**Trp-C8:0**

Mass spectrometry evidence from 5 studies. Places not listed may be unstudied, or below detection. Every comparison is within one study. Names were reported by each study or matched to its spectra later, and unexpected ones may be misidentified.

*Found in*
- cultured cells (Bacillus subtilis)  3 studies
- cultured cells (Bacillus cereus)  1 study
- cultured cells (Bacillus simplex)  1 study
- cultured cells (Escherichia coli)  1 study
- cultured cells (Pseudomonas monteilii)  1 study
- cultured cells (Pseudomonas plecoglossicida)  1 study